## Vitis vinifera VIT_09s0002g00170 – AAA+ ATPase domain-containing protein

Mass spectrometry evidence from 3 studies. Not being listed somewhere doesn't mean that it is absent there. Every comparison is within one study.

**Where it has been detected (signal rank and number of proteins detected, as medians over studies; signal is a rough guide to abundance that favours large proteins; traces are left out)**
berry mesocarp | no. 200 of 1400 (1 study)
berry skin (Vitis vinifera with Vitis labrusca) | no. 420 of 820 (1 study)
leaf petiole (Vitis vinifera with Grapevine red blotch virus) | no. 930 of 4000 (1 study)
leaf (Vitis vinifera with Grapevine red blotch virus) | no. 840 of 3000 (1 study)
berry skin | no. 500 of 1000 (1 study)
leaf | no. 860 of 2900 (1 study)
berry skin (Vitis vinifera with Vitis berlandieri with Vitis riparia) | no. 530 of 1000 (1 study)
young leaf | no. 830 of 2400 (1 study)
young leaf (Vitis vinifera with Grapevine red blotch virus) | no. 850 of 2400 (1 study)
leaf petiole | no. 1500 of 3900 (1 study)

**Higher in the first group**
leaf petioles of field-grown Gamay grapevines | Grapevine red blotch virus infection vs non-infected | 2.4× (n=3)

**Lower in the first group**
berry mesocarp of Niagara Rosada grapevine | post-veraison vs pre-veraison | 1.6× (n=3)